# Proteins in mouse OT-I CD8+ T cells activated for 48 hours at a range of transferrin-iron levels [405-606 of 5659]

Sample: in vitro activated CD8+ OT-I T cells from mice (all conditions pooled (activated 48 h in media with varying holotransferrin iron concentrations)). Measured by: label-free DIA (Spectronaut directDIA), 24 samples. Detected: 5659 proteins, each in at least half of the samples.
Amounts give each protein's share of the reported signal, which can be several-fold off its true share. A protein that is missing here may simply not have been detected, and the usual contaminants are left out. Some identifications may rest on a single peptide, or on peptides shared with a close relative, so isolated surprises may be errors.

rank	symbol	accession	name	abundance (%)	detected in
405	Nup93	Q8BJ71	Nuclear pore complex protein Nup93	0.035	24/24
406	Atp5pb	Q9CQQ7	ATP synthase peripheral stalk subunit b, mitochondrial	0.035	24/24
407	Acin1	Q9JIX8	Apoptotic chromatin condensation inducer in the nucleus	0.035	24/24
408	Pcbp1	P60335	Poly(rC)-binding protein 1	0.035	24/24
409	Pold1	P52431	DNA polymerase delta catalytic subunit	0.034	24/24
410	Arhgef1	Q61210	Rho guanine nucleotide exchange factor 1	0.034	24/24
411	Eif3f	Q9DCH4	Eukaryotic translation initiation factor 3 subunit F	0.034	24/24
412	Hint1	P70349	Adenosine 5'-monophosphoramidase HINT1	0.034	24/24
413	Ddx27	Q921N6	Probable ATP-dependent RNA helicase DDX27	0.034	23/24
414	Ddb1	Q3U1J4	DNA damage-binding protein 1	0.034	24/24
415	Eif4g2	Q62448	Eukaryotic translation initiation factor 4 gamma 2	0.034	24/24
416	Snrpd2	P62317	Small nuclear ribonucleoprotein Sm D2	0.034	24/24
417	Ppib	P24369	Peptidyl-prolyl cis-trans isomerase B	0.033	24/24
418	Psma1	Q9R1P4	Proteasome subunit alpha type-1	0.033	24/24
419	Cdk1	P11440	Cyclin-dependent kinase 1	0.033	24/24
420	Smc4	Q8CG47	Structural maintenance of chromosomes protein 4	0.033	24/24
421	Psmd2	Q8VDM4	26S proteasome non-ATPase regulatory subunit 2	0.033	24/24
422	Macf1	Q9QXZ0	Microtubule-actin cross-linking factor 1, isoforms 1/2/3/4	0.033	24/24
423	Dek	Q7TNV0	Protein DEK	0.033	24/24
424	Sf1	Q64213	Splicing factor 1	0.033	24/24
425	Qars1	Q8BML9	Glutamine--tRNA ligase	0.033	24/24
426	Nap1l1	P28656	Nucleosome assembly protein 1-like 1	0.033	24/24
427	Smc1a	Q9CU62	Structural maintenance of chromosomes protein 1A	0.033	24/24
428	Anxa6	P14824	Annexin A6	0.033	24/24
429	Rnps1	Q99M28	RNA-binding protein with serine-rich domain 1	0.032	24/24
430	Cnot1	Q6ZQ08	CCR4-NOT transcription complex subunit 1	0.032	24/24
431	Cse1l	Q9ERK4	Exportin-2	0.032	24/24
432	Rab11a	P62492	Ras-related protein Rab-11A	0.032	24/24
433	Gnl3	Q8CI11	Guanine nucleotide-binding protein-like 3	0.032	24/24
434	Wdr36	Q3TA68	WD repeat domain 36	0.032	24/24
435	Mdn1	A2ANY6	Midasin	0.032	24/24
436	Hadha	Q8BMS1	Trifunctional enzyme subunit alpha, mitochondrial	0.032	24/24
437	Atad3a	Q925I1	ATPase family AAA domain-containing protein 3A	0.032	24/24
438	Nceh1	Q8BLF1	Neutral cholesterol ester hydrolase 1	0.031	23/24
439	Septin6	Q9R1T4	Septin-6	0.031	24/24
440	Sf3a3	Q9D554	Splicing factor 3A subunit 3	0.031	24/24
441	Sdha	Q8K2B3	Succinate dehydrogenase [ubiquinone] flavoprotein subunit, mitochondrial	0.031	24/24
442	Copb1	Q9JIF7	Coatomer subunit beta	0.031	24/24
443	Rbm39	Q8VH51	RNA-binding protein 39	0.031	24/24
444	Ezr	P26040	Ezrin	0.031	24/24
445	Ipo5	Q8BKC5	Importin-5	0.031	24/24
446	Rpa1	Q8VEE4	Replication protein A 70 kDa DNA-binding subunit	0.031	24/24
447	Map3k21	Q8VDG6	Mitogen-activated protein kinase kinase kinase 21	0.03	24/24
448	Septin7	O55131	Septin-7	0.03	24/24
449	Abcf2	Q99LE6	ATP-binding cassette sub-family F member 2	0.03	24/24
450	Uqcrc1	Q9CZ13	Cytochrome b-c1 complex subunit 1, mitochondrial	0.03	24/24
451	Tap2	P36371	Antigen peptide transporter 2	0.03	24/24
452	Cand1	Q6ZQ38	Cullin-associated NEDD8-dissociated protein 1	0.03	24/24
453	U2surp	Q6NV83	U2 snRNP-associated SURP motif-containing protein	0.03	24/24
454	Tap1	P21958	Antigen peptide transporter 1	0.03	24/24
455	Atp5mf	P56135	ATP synthase F(0) complex subunit f, mitochondrial	0.03	24/24
456	Etfb	Q9DCW4	Electron transfer flavoprotein subunit beta	0.03	24/24
457	Snrpd3	P62320	Small nuclear ribonucleoprotein Sm D3	0.03	23/24
458	Wdr1	O88342	WD repeat-containing protein 1	0.03	24/24
459	Hspa4	Q61316	Heat shock 70 kDa protein 4	0.03	24/24
460	Nop14	Q8R3N1	Nucleolar protein 14	0.03	24/24
461	Nup98	Q6PFD9	Nuclear pore complex protein Nup98-Nup96	0.03	24/24
462	Mogs	Q80UM7	Mannosyl-oligosaccharide glucosidase	0.029	24/24
463	Rttn	Q8R4Y8	Rotatin	0.029	24/24
464	Rangap1	P46061	Ran GTPase-activating protein 1	0.029	24/24
465	Nup155	Q99P88	Nuclear pore complex protein Nup155	0.029	24/24
466	Mtrex	Q9CZU3	Exosome RNA helicase MTR4	0.029	24/24
467	Tra2b	P62996	Transformer-2 protein homolog beta	0.029	23/24
468	Map4	P27546	Microtubule-associated protein 4	0.029	24/24
469	Ilf2	Q9CXY6	Interleukin enhancer-binding factor 2	0.029	24/24
470	Etf1	Q8BWY3	Eukaryotic peptide chain release factor subunit 1	0.029	24/24
471	Psmc3	O88685	26S proteasome regulatory subunit 6A	0.029	24/24
472	Srrt	Q99MR6	Serrate RNA effector molecule homolog	0.029	24/24
473	Hk1	P17710	Hexokinase-1	0.029	23/24
474	Rpl3l	E9PWZ3	Large ribosomal subunit protein uL3-like	0.029	24/24
475	Ckap5	A2AGT5	Cytoskeleton-associated protein 5	0.029	24/24
476	Pes1	Q9EQ61	Pescadillo homolog	0.028	24/24
477	Pum3	Q8BKS9	Pumilio homolog 3	0.028	24/24
478	Ftsj3	Q9DBE9	pre-rRNA 2'-O-ribose RNA methyltransferase FTSJ3	0.028	24/24
479	G3bp2	P97379	Ras GTPase-activating protein-binding protein 2	0.028	24/24
480	Ebna1bp2	Q9D903	Probable rRNA-processing protein EBP2	0.028	24/24
481	Pdia6	Q922R8	Protein disulfide-isomerase A6	0.028	24/24
482	Abce1	P61222	ATP-binding cassette sub-family E member 1	0.028	24/24
483	Irf4	Q64287	Interferon regulatory factor 4	0.028	24/24
484	Fubp3	A2AJ72	Far upstream element (FUSE)-binding protein 3	0.028	24/24
485	Wdr3	Q8BHB4	WD repeat-containing protein 3	0.028	24/24
486	Samhd1	Q60710	Deoxynucleoside triphosphate triphosphohydrolase SAMHD1	0.028	24/24
487	Cox5b	P19536	Cytochrome c oxidase subunit 5B, mitochondrial	0.028	24/24
488	Rplp1	P47955	Large ribosomal subunit protein P1	0.028	24/24
489	Atp2a2	O55143	Sarcoplasmic/endoplasmic reticulum calcium ATPase 2	0.028	23/24
490	Ap1m1	P35585	AP-1 complex subunit mu-1	0.028	24/24
491	Eif3g	Q9Z1D1	Eukaryotic translation initiation factor 3 subunit G	0.028	24/24
492	Cycs	P62897	Cytochrome c, somatic	0.028	23/24
493	Puf60	Q3UEB3	Poly(U)-binding-splicing factor PUF60	0.028	24/24
494	Psme1	P97371	Proteasome activator complex subunit 1	0.028	24/24
495	Ewsr1	Q61545	RNA-binding protein EWS	0.028	24/24
496	Gart	Q64737	Trifunctional purine biosynthetic protein adenosine-3	0.028	24/24
497	Impdh2	P24547	Inosine-5'-monophosphate dehydrogenase 2	0.028	24/24
498	Cox6c	Q9CPQ1	Cytochrome c oxidase subunit 6C	0.027	24/24
499	C1qbp	O35658	Complement component 1 Q subcomponent-binding protein, mitochondrial	0.027	23/24
500	Snrpb	P27048	Small nuclear ribonucleoprotein-associated protein B	0.027	24/24
501	Npm3	Q9CPP0	Nucleoplasmin-3	0.027	24/24
502	Copb2	O55029	Coatomer subunit beta'	0.027	24/24
503	Sarnp	Q9D1J3	SAP domain-containing ribonucleoprotein	0.027	24/24
504	Dnaja1	P63037	DnaJ homolog subfamily A member 1	0.027	24/24
505	Fermt3	Q8K1B8	Fermitin family homolog 3	0.027	24/24
506	Eif5b	Q05D44	Eukaryotic translation initiation factor 5B	0.027	24/24
507	Bzw1	Q9CQC6	eIF5-mimic protein 2	0.027	24/24
508	Psmd1	Q3TXS7	26S proteasome non-ATPase regulatory subunit 1	0.027	24/24
509	Magoh	P61327	Protein mago nashi homolog	0.027	24/24
510	Bclaf1	Q8K019	Bcl-2-associated transcription factor 1	0.027	24/24
511	Parp1	P11103	Poly [ADP-ribose] polymerase 1	0.027	24/24
512	Polr2a	P08775	DNA-directed RNA polymerase II subunit RPB1	0.026	24/24
513	Gar1	Q9CY66	H/ACA ribonucleoprotein complex subunit 1	0.026	24/24
514	Ppp2r1a	Q76MZ3	Serine/threonine-protein phosphatase 2A 65 kDa regulatory subunit A alpha isoform	0.026	24/24
515	Rps27	Q6ZWU9	Small ribosomal subunit protein eS27	0.026	23/24
516	Smu1	Q3UKJ7	WD40 repeat-containing protein SMU1	0.026	24/24
517	Bop1	P97452	Ribosome biogenesis protein BOP1	0.026	24/24
518	Aimp1	P31230	Aminoacyl tRNA synthase complex-interacting multifunctional protein 1	0.026	24/24
519	Ncapd2	Q8K2Z4	Condensin complex subunit 1	0.026	24/24
520	Son	Q9QX47	Protein SON	0.026	24/24
521	Supt5h	O55201	Transcription elongation factor SPT5	0.026	24/24
522	Pdhb	Q9D051	Pyruvate dehydrogenase E1 component subunit beta, mitochondrial	0.026	24/24
523	Hp1bp3	Q3TEA8	Heterochromatin protein 1-binding protein 3	0.026	24/24
524	Api5	O35841	Apoptosis inhibitor 5	0.026	24/24
525	Snw1	Q9CSN1	SNW domain-containing protein 1	0.026	24/24
526	Lrrc59	Q922Q8	Leucine-rich repeat-containing protein 59	0.026	24/24
527	Cyp51a1	Q8K0C4	Lanosterol 14-alpha demethylase	0.026	24/24
528	Arpc3	Q9JM76	Actin-related protein 2/3 complex subunit 3	0.026	24/24
529	Prpf6	Q91YR7	Pre-mRNA-processing factor 6	0.025	24/24
530	Rac1	P63001	Ras-related C3 botulinum toxin substrate 1	0.025	23/24
531	Atp5me	Q06185	ATP synthase F(0) complex subunit e, mitochondrial	0.025	24/24
532	Dlst	Q9D2G2	Dihydrolipoyllysine-residue succinyltransferase component of 2-oxoglutarate dehydrogenase complex, mitochondrial	0.025	24/24
533	Rpn2	Q9DBG6	Dolichyl-diphosphooligosaccharide--protein glycosyltransferase subunit 2	0.025	24/24
534	Ddx6	P54823	Probable ATP-dependent RNA helicase DDX6	0.025	24/24
535	Hnrnph2	P70333	Heterogeneous nuclear ribonucleoprotein H2	0.025	24/24
536	Psmd3	P14685	26S proteasome non-ATPase regulatory subunit 3	0.025	24/24
537	Dgcr8	Q9EQM6	Microprocessor complex subunit DGCR8	0.025	24/24
538	Wdr43	Q6ZQL4	WD repeat-containing protein 43	0.025	23/24
539	Elmo1	Q8BPU7	Engulfment and cell motility protein 1	0.025	24/24
540	Fkbp3	Q62446	Peptidyl-prolyl cis-trans isomerase FKBP3	0.025	24/24
541	Nfkb2	Q9WTK5	Nuclear factor NF-kappa-B p100 subunit	0.025	24/24
542	Uba1	Q02053	Ubiquitin-like modifier-activating enzyme 1	0.025	24/24
543	Diaph1	O08808	Protein diaphanous homolog 1	0.025	24/24
544	Cluh	Q5SW19	Clustered mitochondria protein homolog	0.025	24/24
545	Lonp1	Q8CGK3	Lon protease homolog, mitochondrial	0.025	24/24
546	Pfkp	Q9WUA3	ATP-dependent 6-phosphofructokinase, platelet type	0.025	24/24
547	Yars1	Q91WQ3	Tyrosine--tRNA ligase, cytoplasmic	0.025	24/24
548	Smarcc1	P97496	SWI/SNF complex subunit SMARCC1	0.025	24/24
549	Pdha1	P35486	Pyruvate dehydrogenase E1 component subunit alpha, somatic form, mitochondrial	0.024	24/24
550	Ddx42	Q810A7	ATP-dependent RNA helicase DDX42	0.024	24/24
551	Txn	P10639	Thioredoxin	0.024	24/24
552	Ap1b1	O35643	AP-1 complex subunit beta-1	0.024	24/24
553	Gnb2	P62880	Guanine nucleotide-binding protein G(I)/G(S)/G(T) subunit beta-2	0.024	24/24
554	Fen1	P39749	Flap endonuclease 1	0.024	24/24
555	Hadhb	Q99JY0	Trifunctional enzyme subunit beta, mitochondrial	0.024	24/24
556	Ahnak	E9Q616	AHNAK nucleoprotein (desmoyokin)	0.024	24/24
557	Ubtf	P25976	Nucleolar transcription factor 1	0.024	24/24
558	Tbl3	Q8C4J7	Transducin beta-like protein 3	0.024	24/24
559	Lyar	Q08288	Cell growth-regulating nucleolar protein	0.024	24/24
560	Baz1b	Q9Z277	Tyrosine-protein kinase BAZ1B	0.024	24/24
561	Eif2a	Q8BJW6	Eukaryotic translation initiation factor 2A	0.024	24/24
562	Uqcrfs1	Q9CR68	Cytochrome b-c1 complex subunit Rieske, mitochondrial	0.023	24/24
563	Hells	Q60848	Lymphocyte-specific helicase	0.023	24/24
564	Calm1/Calm2/Calm3	P0DP26	Calmodulin-1	0.023	24/24
565	Naa15	Q80UM3	N-alpha-acetyltransferase 15, NatA auxiliary subunit	0.023	24/24
566	Cbx3	P23198	Chromobox protein homolog 3	0.023	24/24
567	Gls	D3Z7P3	Glutaminase kidney isoform, mitochondrial	0.023	24/24
568	Psmc2	P46471	26S proteasome regulatory subunit 7	0.023	24/24
569	Taok3	Q8BYC6	Serine/threonine-protein kinase TAO3	0.023	24/24
570	Pck2	Q8BH04	Phosphoenolpyruvate carboxykinase [GTP], mitochondrial	0.023	24/24
571	Nup107	Q8BH74	Nuclear pore complex protein Nup107	0.023	24/24
572	Nudt21	Q9CQF3	Cleavage and polyadenylation specificity factor subunit 5	0.023	23/24
573	Nol6	Q8R5K4	Nucleolar protein 6	0.023	24/24
574	Arcn1	Q5XJY5	Coatomer subunit delta	0.023	24/24
575	Psmd11	Q8BG32	26S proteasome non-ATPase regulatory subunit 11	0.023	24/24
576	Tcea1	P10711	Transcription elongation factor A protein 1	0.023	24/24
577	U2af1	Q9D883	Splicing factor U2AF 35 kDa subunit	0.023	24/24
578	Rbm8a	Q9CWZ3	RNA-binding protein 8A	0.023	24/24
579	Exosc10	P56960	Exosome complex component 10	0.023	24/24
580	Hdac1	O09106	Histone deacetylase 1	0.023	24/24
581	Farsa	Q8C0C7	Phenylalanine--tRNA ligase alpha subunit	0.023	24/24
582	Dock8	Q8C147	Dedicator of cytokinesis protein 8	0.023	24/24
583	Ppid	Q9CR16	Peptidyl-prolyl cis-trans isomerase D	0.023	24/24
584	Psmd13	Q9WVJ2	26S proteasome non-ATPase regulatory subunit 13	0.023	24/24
585	Acadl	P51174	Long-chain specific acyl-CoA dehydrogenase, mitochondrial	0.023	24/24
586	Aqr	Q8CFQ3	RNA helicase aquarius	0.022	24/24
587	Ddx47	Q9CWX9	Probable ATP-dependent RNA helicase DDX47	0.022	24/24
588	Hmgn2	P09602	Non-histone chromosomal protein HMG-17	0.022	23/24
589	Raver1	Q9CW46	Ribonucleoprotein PTB-binding 1	0.022	24/24
590	Sh3kbp1	Q8R550	SH3 domain-containing kinase-binding protein 1	0.022	24/24
591	Lig1	P37913	DNA ligase 1	0.022	24/24
592	Gtf2i	Q9ESZ8	General transcription factor II-I	0.022	24/24
593	Pds5a	Q6A026	Sister chromatid cohesion protein PDS5 homolog A	0.022	24/24
594	Eif4h	Q9WUK2	Eukaryotic translation initiation factor 4H	0.022	24/24
595	Ddost	O54734	Dolichyl-diphosphooligosaccharide--protein glycosyltransferase 48 kDa subunit	0.022	24/24
596	Rpl39	P62892	Large ribosomal subunit protein eL39	0.022	23/24
597	Bms1	Q6PGF5	BMS1 homolog, ribosome assembly protein (Yeast)	0.022	24/24
598	Tcerg1	Q8CGF7	Transcription elongation regulator 1	0.022	24/24
599	Mtco2	P00405	Cytochrome c oxidase subunit 2	0.022	23/24
600	Acaca	Q5SWU9	Acetyl-CoA carboxylase 1	0.022	24/24
601	Rbm25	B2RY56	RNA-binding protein 25	0.022	24/24
602	Xrn2	Q9DBR1	5'-3' exoribonuclease 2	0.022	24/24
603	Hcfc1	Q61191	Host cell factor 1	0.022	24/24
604	Dis3	Q9CSH3	Exosome complex exonuclease RRP44	0.022	24/24
605	Farsb	Q9WUA2	Phenylalanine--tRNA ligase beta subunit	0.022	24/24
606	Rps27l	Q6ZWY3	Small ribosomal subunit protein eS27-like	0.022	24/24